**Dmel\CG31809 Uncharacterized protein, isoform B, Drosophila melanogaster**

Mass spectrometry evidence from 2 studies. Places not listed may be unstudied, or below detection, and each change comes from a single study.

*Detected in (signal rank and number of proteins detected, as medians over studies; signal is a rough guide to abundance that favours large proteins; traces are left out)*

prepupa: #1900 of 6900 (1 study)

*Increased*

adult female Drosophila melanogaster at day 4; Lsp2 RNAi vs lacZ RNAi control: 1.6x (n=6)
whole third instar Drosophila melanogaster larvae; POLγ exonuclease-deficient mtDNA mutator vs tamas wild-type control: 1.7x (n=4)